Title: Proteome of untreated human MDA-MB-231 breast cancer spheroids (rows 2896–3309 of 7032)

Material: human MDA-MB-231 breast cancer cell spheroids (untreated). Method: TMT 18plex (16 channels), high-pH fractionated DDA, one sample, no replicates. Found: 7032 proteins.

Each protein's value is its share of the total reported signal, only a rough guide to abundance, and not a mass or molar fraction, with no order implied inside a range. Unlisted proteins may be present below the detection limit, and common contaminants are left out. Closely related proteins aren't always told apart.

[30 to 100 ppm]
gene	description
AAR2	Protein AAR2 homolog
AARSD1	Alanyl-tRNA editing protein Aarsd1
AATF	Protein AATF
ABAT	4-aminobutyrate aminotransferase, mitochondrial
ACAA1	3-ketoacyl-CoA thiolase, peroxisomal
ACP1	Low molecular weight phosphotyrosine protein phosphatase
ACP2	Lysosomal acid phosphatase
ACTR10	Actin-related protein 10
ACTR1B	Beta-centractin
ACYP2	Acylphosphatase-2
AGPAT1	1-acyl-sn-glycerol-3-phosphate acyltransferase alpha
AGPS	Alkyldihydroxyacetonephosphate synthase, peroxisomal
AIFM2	Ferroptosis suppressor protein 1
ALDOC	Fructose-bisphosphate aldolase C
ANKRD17	Ankyrin repeat domain-containing protein 17
ANKRD28	Serine/threonine-protein phosphatase 6 regulatory ankyrin repeat subunit A
ANP32E	Acidic leucine-rich nuclear phosphoprotein 32 family member E
AP1S1	AP-1 complex subunit sigma-1A
APOBEC3B	DNA dC->dU-editing enzyme APOBEC-3B
ARHGAP12	Rho GTPase-activating protein 12
ARIH1	E3 ubiquitin-protein ligase ARIH1
ARL6IP1	ADP-ribosylation factor-like protein 6-interacting protein 1
ASAP1	Arf-GAP with SH3 domain, ANK repeat and PH domain-containing protein 1
ASCC2	Activating signal cointegrator 1 complex subunit 2
ATAD2	ATPase family AAA domain-containing protein 2
ATAD3B	ATPase family AAA domain-containing protein 3B
ATP5F1EP2	ATP synthase subunit epsilon-like protein, mitochondrial
ATP5MK	ATP synthase F(0) complex subunit k, mitochondrial
ATP6AP2	Renin receptor
ATP6V1D	V-type proton ATPase subunit D
ATRIP	ATR-interacting protein
AXL	Tyrosine-protein kinase receptor UFO
BAG1	BAG family molecular chaperone regulator 1
BAZ2A	Bromodomain adjacent to zinc finger domain protein 2A
BCCIP	BRCA2 and CDKN1A-interacting protein
BCL10	B-cell lymphoma/leukemia 10
BCS1L	Mitochondrial chaperone BCS1
BNIP1	Vesicle transport protein SEC20
BRD3	Bromodomain-containing protein 3
BRIX1	Ribosome biogenesis protein BRX1 homolog
BUD13	BUD13 homolog
BUD31	Protein BUD31 homolog
C11orf68	UPF0696 protein C11orf68
C17orf75	Protein Njmu-R1
C1GALT1C1	C1GALT1-specific chaperone 1
C4A	Complement C4-A
CAPN7	Calpain-7
CASP7	Caspase-7
CASP8	Caspase-8
CBR3	Carbonyl reductase [NADPH] 3
CCDC12	Coiled-coil domain-containing protein 12
CCNK	Cyclin-K
CCPG1	Cell cycle progression protein 1
CCZ1B	Vacuolar fusion protein CCZ1 homolog B
CD99L2	CD99 antigen-like protein 2
CDC16	Cell division cycle protein 16 homolog
CDCP1	CUB domain-containing protein 1
CDK5	Cyclin-dependent kinase 5
CDK5RAP2	CDK5 regulatory subunit-associated protein 2
CDS2	Phosphatidate cytidylyltransferase 2
CEP250	Centrosome-associated protein CEP250
CHD1	Chromodomain-helicase-DNA-binding protein 1
CHD8	Chromodomain-helicase-DNA-binding protein 8
CHMP7	Charged multivesicular body protein 7
CHRAC1	Chromatin accessibility complex protein 1
CHUK	Inhibitor of nuclear factor kappa-B kinase subunit alpha
CKAP2	Cytoskeleton-associated protein 2
CLCN3	H(+)/Cl(-) exchange transporter 3
CLIC6	Chloride intracellular channel protein 6
CNOT3	CCR4-NOT transcription complex subunit 3
COA7	Cytochrome c oxidase assembly factor 7
COG4	Conserved oligomeric Golgi complex subunit 4
COG5	Conserved oligomeric Golgi complex subunit 5
COG8	Conserved oligomeric Golgi complex subunit 8
COL18A1	Collagen alpha-1(XVIII) chain
COMMD4	COMM domain-containing protein 4
COMMD5	COMM domain-containing protein 5
COQ9	Ubiquinone biosynthesis protein COQ9, mitochondrial
CREBBP	CREB-binding protein
CSF1	Macrophage colony-stimulating factor 1
CSNK2B	Casein kinase II subunit beta
CTTNBP2NL	CTTNBP2 N-terminal-like protein
DAAM1	Disheveled-associated activator of morphogenesis 1
DAGLB	Diacylglycerol lipase-beta
DBR1	Lariat debranching enzyme
DCAF1	DDB1- and CUL4-associated factor 1
DCAF8	DDB1- and CUL4-associated factor 8
DCTD	Deoxycytidylate deaminase
DDR1	Epithelial discoidin domain-containing receptor 1
DDX10	Probable ATP-dependent RNA helicase DDX10
DENND10	DENN domain-containing protein 10
DFFA	DNA fragmentation factor subunit alpha
DHCR24	Delta(24)-sterol reductase
DHRS7	Dehydrogenase/reductase SDR family member 7
DHTKD1	2-oxoadipate dehydrogenase complex component E1
DIMT1	Dimethyladenosine transferase
DNPH1	5-hydroxymethyl-dUMP N-hydrolase
DOCK1	Dedicator of cytokinesis protein 1
DOCK9	Dedicator of cytokinesis protein 9
DRAP1	Dr1-associated corepressor
DTX3L	E3 ubiquitin-protein ligase DTX3L
DUSP23	Dual specificity protein phosphatase 23
EARS2	Nondiscriminating glutamyl-tRNA synthetase EARS2, mitochondrial
EEF2K	Eukaryotic elongation factor 2 kinase
EHBP1	EH domain-binding protein 1
ENSEMBL:ENSBTAP00000023055	(Bos taurus) 68 kDa protein
ERMP1	Endoplasmic reticulum metallopeptidase 1
EXOC6	Exocyst complex component 6
EXOSC2	Exosome complex component RRP4
EXOSC3	Exosome complex component RRP40
EXOSC4	Exosome complex component RRP41
F3	Tissue factor
FAM107B	Protein FAM107B
FAM120B	Constitutive coactivator of peroxisome proliferator-activated receptor gamma
FAM162A	Protein FAM162A
FAM83H	Protein FAM83H
FAR1	Fatty acyl-CoA reductase 1
FBXO22	F-box only protein 22
FKBP7	Peptidyl-prolyl cis-trans isomerase FKBP7
FLAD1	FAD synthase
FNDC3A	Fibronectin type-III domain-containing protein 3A
FNTA	Protein farnesyltransferase/geranylgeranyltransferase type-1 subunit alpha
GAK	Cyclin-G-associated kinase
GALNS	N-acetylgalactosamine-6-sulfatase
GALNT3	Polypeptide N-acetylgalactosaminyltransferase 3
GGPS1	Geranylgeranyl pyrophosphate synthase
GIT2	ARF GTPase-activating protein GIT2
GLYR1	Cytokine-like nuclear factor N-PAC
GOSR1	Golgi SNAP receptor complex member 1
GPD1L	Glycerol-3-phosphate dehydrogenase 1-like protein
GPHN	Gephyrin
GRWD1	Glutamate-rich WD repeat-containing protein 1
GSDMD	Gasdermin-D
GSTZ1	Maleylacetoacetate isomerase
GTF2A2	Transcription initiation factor IIA subunit 2
GTF2E2	Transcription initiation factor IIE subunit beta
GTF2H4	General transcription factor IIH subunit 4
HAX1	HCLS1-associated protein X-1
HDAC6	Protein deacetylase HDAC6
HDHD5	Haloacid dehalogenase-like hydrolase domain-containing 5
HECTD3	E3 ubiquitin-protein ligase HECTD3
HERC2	E3 ubiquitin-protein ligase HERC2
HID1	Protein HID1
HMGA2	High mobility group protein HMGI-C
HMGN5	High mobility group nucleosome-binding domain-containing protein 5
HNMT	Histamine N-methyltransferase
HNRNPH2	Heterogeneous nuclear ribonucleoprotein H2
HS1BP3	HCLS1-binding protein 3
HSPG2	Basement membrane-specific heparan sulfate proteoglycan core protein
ICMT	Protein-S-isoprenylcysteine O-methyltransferase
IGBP1	Immunoglobulin-binding protein 1
IL6ST	Interleukin-6 receptor subunit beta
IREB2	Iron-responsive element-binding protein 2
IRF3	Interferon regulatory factor 3
ITM2B	Integral membrane protein 2B
KANK2	KN motif and ankyrin repeat domain-containing protein 2
KCMF1	E3 ubiquitin-protein ligase KCMF1
KDM5C	Lysine-specific demethylase 5C
KGD4	Alpha-ketoglutarate dehydrogenase component 4
KIAA1143	Uncharacterized protein KIAA1143
KIAA1671	Uncharacterized protein KIAA1671
KIF15	Kinesin-like protein KIF15
KIF2C	Kinesin-like protein KIF2C
KIF5A	Kinesin heavy chain isoform 5A
KMT2A	Histone-lysine N-methyltransferase 2A
KNTC1	Kinetochore-associated protein 1
KPNA1	Importin subunit alpha-5
KRI1	Protein KRI1 homolog
LANCL2	LanC-like protein 2
LCLAT1	Lysocardiolipin acyltransferase 1
LIPA	Lysosomal acid lipase/cholesteryl ester hydrolase
LPCAT2	Lysophosphatidylcholine acyltransferase 2
LRRFIP2	Leucine-rich repeat flightless-interacting protein 2
LSM3	U6 snRNA-associated Sm-like protein LSm3
LSM7	U6 snRNA-associated Sm-like protein LSm7
LTN1	E3 ubiquitin-protein ligase listerin
LXN	Latexin
LYPLA1	Acyl-protein thioesterase 1
LYPLA2	Acyl-protein thioesterase 2
MADD	MAP kinase-activating death domain protein
MAOB	Amine oxidase [flavin-containing] B
MAP4K5	Mitogen-activated protein kinase kinase kinase kinase 5
MAPK4	Mitogen-activated protein kinase 4
MAPKAPK3	MAP kinase-activated protein kinase 3
MAPRE3	Microtubule-associated protein RP/EB family member 3
MCMBP	Mini-chromosome maintenance complex-binding protein
MED1	Mediator of RNA polymerase II transcription subunit 1
MED12	Mediator of RNA polymerase II transcription subunit 12
METAP1	Methionine aminopeptidase 1
MFGE8	Lactadherin
MGAT2	Alpha-1,6-mannosyl-glycoprotein 2-beta-N-acetylglucosaminyltransferase
MGME1	Mitochondrial genome maintenance exonuclease 1
MORC2	ATPase MORC2
MPP7	MAGUK p55 subfamily member 7
MRPL16	Large ribosomal subunit protein uL16m
MRPL22	Large ribosomal subunit protein uL22m
MRPL27	Large ribosomal subunit protein bL27m
MRPL49	Large ribosomal subunit protein mL49
MRPS33	Small ribosomal subunit protein mS33
MRPS34	Small ribosomal subunit protein mS34
MTHFD2	Bifunctional methylenetetrahydrofolate dehydrogenase/cyclohydrolase, mitochondrial
MUC1	Mucin-1
MVK	Mevalonate kinase
MYD88	Myeloid differentiation primary response protein MyD88
MYO1E	Unconventional myosin-Ie
NAA35	N-alpha-acetyltransferase 35, NatC auxiliary subunit
NAPRT	Nicotinate phosphoribosyltransferase
NCBP3	Nuclear cap-binding protein subunit 3
NCOR1	Nuclear receptor corepressor 1
NDC1	Nucleoporin NDC1
NDUFA5	NADH dehydrogenase [ubiquinone] 1 alpha subcomplex subunit 5
NDUFC2	NADH dehydrogenase [ubiquinone] 1 subunit C2
NDUFS5	NADH dehydrogenase [ubiquinone] iron-sulfur protein 5
NIP7	60S ribosome subunit biogenesis protein NIP7 homolog
NISCH	Nischarin
NIT1	Deaminated glutathione amidase
NME3	Nucleoside diphosphate kinase 3
NOL6	Nucleolar protein 6
NOL7	U3 small nucleolar RNA-associated protein NOL7
NR3C1	Glucocorticoid receptor
NT5C	5'(3')-deoxyribonucleotidase, cytosolic type
NT5DC3	5'-nucleotidase domain-containing protein 3
NTPCR	Cancer-related nucleoside-triphosphatase
NUBP1	Cytosolic Fe-S cluster assembly factor NUBP1
NUDT14	Uridine diphosphate glucose pyrophosphatase NUDT14
OASL	2'-5'-oligoadenylate synthase-like protein
OPLAH	5-oxoprolinase
PAK1	Serine/threonine-protein kinase PAK 1
PALS2	Protein PALS2
PAM16	Mitochondrial import inner membrane translocase subunit TIM16
PANK4	4'-phosphopantetheine phosphatase
PARG	Poly(ADP-ribose) glycohydrolase
PAXBP1	PAX3- and PAX7-binding protein 1
PCID2	PCI domain-containing protein 2
PDCL	Phosducin-like protein
PDP1	[Pyruvate dehydrogenase [acetyl-transferring]]-phosphatase 1, mitochondrial
PDPK1	3-phosphoinositide-dependent protein kinase 1
PEX16	Peroxisomal membrane protein PEX16
PEX19	Peroxisomal biogenesis factor 19
PFDN4	Prefoldin subunit 4
PFKFB2	6-phosphofructo-2-kinase/fructose-2,6-bisphosphatase 2
PFN2	Profilin-2
PGM2L1	Glucose 1,6-bisphosphate synthase
PGP	Glycerol-3-phosphate phosphatase
PGRMC2	Membrane-associated progesterone receptor component 2
PHYH	Phytanoyl-CoA dioxygenase, peroxisomal
PIK3R1	Phosphatidylinositol 3-kinase regulatory subunit alpha
PKN1	Serine/threonine-protein kinase N1
PLCD1	1-phosphatidylinositol 4,5-bisphosphate phosphodiesterase delta-1
PLEKHA6	Pleckstrin homology domain-containing family A member 6
PLEKHF1	Pleckstrin homology domain-containing family F member 1
PLPBP	Pyridoxal phosphate homeostasis protein
POGZ	Pogo transposable element with ZNF domain
POLB	DNA polymerase beta
POLR2H	DNA-directed RNA polymerases I, II, and III subunit RPABC3
PPAN	Suppressor of SWI4 1 homolog
PPAT	Amidophosphoribosyltransferase
PPIH	Peptidyl-prolyl cis-trans isomerase H
PPM1A	Protein phosphatase 1A
PPP2R3A	Serine/threonine-protein phosphatase 2A regulatory subunit B'' subunit alpha
PPP2R5A	Serine/threonine-protein phosphatase 2A 56 kDa regulatory subunit alpha isoform
PPP4R2	Serine/threonine-protein phosphatase 4 regulatory subunit 2
PRCC	Proline-rich protein PRCC
PRDX4	Peroxiredoxin-4
PRIM1	DNA primase small subunit
PRKRA	Interferon-inducible double-stranded RNA-dependent protein kinase activator A
PRORP	Mitochondrial ribonuclease P catalytic subunit
PSME4	Proteasome activator complex subunit 4
PSMF1	Proteasome inhibitor PI31 subunit
PTEN	Phosphatidylinositol 3,4,5-trisphosphate 3-phosphatase and dual-specificity protein phosphatase PTEN
PTPN2	Tyrosine-protein phosphatase non-receptor type 2
PTPRA	Receptor-type tyrosine-protein phosphatase alpha
PTPRG	Receptor-type tyrosine-protein phosphatase gamma
PTPRK	Receptor-type tyrosine-protein phosphatase kappa
PTRH2	Peptidyl-tRNA hydrolase 2, mitochondrial
PUS7	Pseudouridylate synthase 7 homolog
PYCR1	Pyrroline-5-carboxylate reductase 1, mitochondrial
PYCR3	Pyrroline-5-carboxylate reductase 3
QSOX1	Sulfhydryl oxidase 1
RAB5B	Ras-related protein Rab-5B
RABGEF1	Rab5 GDP/GTP exchange factor
RABIF	Guanine nucleotide exchange factor MSS4
RABL3	Rab-like protein 3
RAC2	Ras-related C3 botulinum toxin substrate 2
RALA	Ras-related protein Ral-A
RALBP1	RalA-binding protein 1
RALGAPB	Ral GTPase-activating protein subunit beta
RAMAC	RNA guanine-N7 methyltransferase activating subunit
RANBP9	Ran-binding protein 9
RAPH1	Ras-associated and pleckstrin homology domains-containing protein 1
RB1CC1	RB1-inducible coiled-coil protein 1
RBBP4	Histone-binding protein RBBP4
RBBP6	E3 ubiquitin-protein ligase RBBP6
RBBP9	Serine hydrolase RBBP9
RBM15	RNA-binding protein 15
RBM5	RNA-binding protein 5
REPS1	RalBP1-associated Eps domain-containing protein 1
RER1	Protein RER1
REXO4	RNA exonuclease 4
RINT1	RAD50-interacting protein 1
RIOX1	Ribosomal oxygenase 1
RNASEH2A	Ribonuclease H2 subunit A
RNF149	E3 ubiquitin-protein ligase RNF149
RNMT	mRNA cap guanine-N(7) methyltransferase
RNPS1	RNA-binding protein with serine-rich domain 1
RPA2	Replication protein A 32 kDa subunit
RPAP1	RNA polymerase II-associated protein 1
RPL26L1	Ribosomal protein uL24-like
RRAS2	Ras-related protein R-Ras2
RSRC2	Arginine/serine-rich coiled-coil protein 2
RTCA	RNA 3'-terminal phosphate cyclase
RUFY2	RUN and FYVE domain-containing protein 2
RUNX3	Runt-related transcription factor 3
RWDD1	RWD domain-containing protein 1
SAMD4B	Protein Smaug homolog 2
SCAF11	Protein SCAF11
SCO1	Protein SCO1 homolog, mitochondrial
SCPEP1	Retinoid-inducible serine carboxypeptidase
SEC24B	Protein transport protein Sec24B
SEZ6L2	Seizure 6-like protein 2
SFXN3	Sideroflexin-3
SGSH	N-sulphoglucosamine sulphohydrolase
SHCBP1	SHC SH2 domain-binding protein 1
SHOC2	Leucine-rich repeat protein SHOC-2
SIAE	Sialate O-acetylesterase
SIGMAR1	Sigma non-opioid intracellular receptor 1
SLAIN2	SLAIN motif-containing protein 2
SLC25A22	Mitochondrial glutamate carrier 1
SLC37A2	Glucose-6-phosphate exchanger SLC37A2
SLC38A10	Solute carrier family 38 member 10
SLC39A11	Zinc transporter ZIP11
SLC43A3	Equilibrative nucleobase transporter 1
SLFN5	Schlafen family member 5
SMAP1	Stromal membrane-associated protein 1
SMARCAD1	SWI/SNF-related matrix-associated actin-dependent regulator of chromatin subfamily A containing DEAD/H box 1
SMG1	Serine/threonine-protein kinase SMG1
SMPD4	Sphingomyelin phosphodiesterase 4
SNRPD1	Small nuclear ribonucleoprotein Sm D1
SNX30	Sorting nexin-30
SP100	Nuclear autoantigen Sp-100
SPANXC	Sperm protein associated with the nucleus on the X chromosome C
SRPK2	SRSF protein kinase 2
SSR1	Translocon-associated protein subunit alpha
STAG1	Cohesin subunit SA-1
STRIP1	Striatin-interacting protein 1
STS	Steryl-sulfatase
STX4	Syntaxin-4
STX6	Syntaxin-6
STX8	Syntaxin-8
SUMO3	Small ubiquitin-related modifier 3
SYTL2	Synaptotagmin-like protein 2
SZRD1	SUZ RNA-binding domain-containing
TACC2	Transforming acidic coiled-coil-containing protein 2
TACSTD2	Tumor-associated calcium signal transducer 2
TAOK3	Serine/threonine-protein kinase TAO3
TAPBP	Tapasin
TBC1D2	TBC1 domain family member 2A
TGFBI	Transforming growth factor-beta-induced protein ig-h3
THOC3	THO complex subunit 3
THOC7	THO complex subunit 7
TIMM17B	Mitochondrial import inner membrane translocase subunit Tim17-B
TIMP2	Metalloproteinase inhibitor 2
TM9SF1	Transmembrane 9 superfamily member 1
TMCO1	Calcium load-activated calcium channel
TMCO3	Transmembrane and coiled-coil domain-containing protein 3
TMEM11	Transmembrane protein 11, mitochondrial
TMEM120A	Transmembrane protein 120A
TMEM19	Transmembrane protein 19
TMEM230	Transmembrane protein 230
TMEM63A	Mechanosensitive cation channel TMEM63A
TMEM63B	Mechanosensitive cation channel TMEM63B
TMEM87B	Transmembrane protein 87B
TMEM9	Proton-transporting V-type ATPase complex assembly regulator TMEM9
TMEM9B	Transmembrane protein 9B
TMX2	Thioredoxin-related transmembrane protein 2
TNPO2	Transportin-2
TOM1	Target of Myb1 membrane trafficking protein
TOMM20	Mitochondrial import receptor subunit TOM20 homolog
TOMM7	Mitochondrial import receptor subunit TOM7 homolog
TPMT	Thiopurine S-methyltransferase
TRAPPC13	Trafficking protein particle complex subunit 13
TRIM33	E3 ubiquitin-protein ligase TRIM33
TRIM56	E3 ubiquitin-protein ligase TRIM56
TRMT1	tRNA (guanine(26)-N(2))-dimethyltransferase
TSC2	Tuberin
TSFM	Elongation factor Ts, mitochondrial
TTC4	Tetratricopeptide repeat protein 4
UBAC1	Ubiquitin-associated domain-containing protein 1
UBAP2	Ubiquitin-associated protein 2
UBASH3B	Ubiquitin-associated and SH3 domain-containing protein B
UBL5	Ubiquitin-like protein 5
UBR7	Putative E3 ubiquitin-protein ligase UBR7
UNC13D	Protein unc-13 homolog D
USP32	Ubiquitin carboxyl-terminal hydrolase 32
UTP6	U3 small nucleolar RNA-associated protein 6 homolog
VAMP7	Vesicle-associated membrane protein 7
VIRMA	Protein virilizer homolog
VPS35L	VPS35 endosomal protein-sorting factor-like
VPS36	Vacuolar protein-sorting-associated protein 36
VTI1B	Vesicle transport through interaction with t-SNAREs homolog 1B
WAPL	Wings apart-like protein homolog
WDR33	pre-mRNA 3' end processing protein WDR33
WDR6	tRNA (34-2'-O)-methyltransferase regulator WDR6
WIZ	Protein Wiz
WRNIP1	ATPase WRNIP1
XPO4	Exportin-4
XRN1	5'-3' exoribonuclease 1
YIF1B	Protein YIF1B
YIPF3	Protein YIPF3
YY1	Transcriptional repressor protein YY1
ZC3HC1	Zinc finger C3HC-type protein 1
ZCCHC8	Zinc finger CCHC domain-containing protein 8
ZFYVE19	Abscission/NoCut checkpoint regulator
ZMYM4	Zinc finger MYM-type protein 4